Arabidopsis thaliana At3g10250, AT3G10250 protein

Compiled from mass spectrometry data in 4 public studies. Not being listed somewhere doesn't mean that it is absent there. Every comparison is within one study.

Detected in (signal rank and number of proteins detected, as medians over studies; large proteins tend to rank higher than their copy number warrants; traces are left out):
seed; no. 3300 of 7800 (1 study)
seedling; no. 3100 of 5800 (1 study)
whole plant; no. 4800 of 10000 (1 study)

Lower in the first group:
seeds of Arabidopsis thaliana accession Col-0; imbibed (48 h) vs after-ripened seeds, monosomal fraction: 4.2-fold (n=3)
seeds of Arabidopsis thaliana accession Cvi-0; imbibed (48 h) vs after-ripened seeds, monosomal fraction: 2.3-fold (n=3)